**Nucleotide-binding protein (SCO5249), Streptomyces coelicolor**

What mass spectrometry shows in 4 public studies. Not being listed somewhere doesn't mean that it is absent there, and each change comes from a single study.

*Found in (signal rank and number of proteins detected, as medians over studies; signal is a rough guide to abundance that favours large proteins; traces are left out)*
* cultured cells: #680 of 1900 (4 studies, 1 to 1200)

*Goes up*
* 41 h vs 29 h after inoculation (after vs before phosphate depletion), in mycelium of Streptomyces coelicolor M145 from batch fermentations: 2.5-fold (n=3)

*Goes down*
* M1152 vs M145 at 33 h after inoculation, in mycelium of Streptomyces coelicolor M1152 from batch fermentations vs mycelium of Streptomyces coelicolor M145 from batch fermentations: 2.7-fold (n=3)
* strain 2H1A vs wild type, in Streptomyces coelicolor colonies grown on SFM agar: 1.7-fold (n=3)
* strain 2H1I vs wild type, in Streptomyces coelicolor colonies grown on SFM agar: 31-fold (n=3)
* strain 8H1B vs wild type, in Streptomyces coelicolor colonies grown on SFM agar: 1.7-fold (n=3)
* strain 9H1A vs wild type, in Streptomyces coelicolor colonies grown on SFM agar: 56-fold (n=3)
* strain 9H1B vs wild type, in Streptomyces coelicolor colonies grown on SFM agar: 1.8-fold (n=3)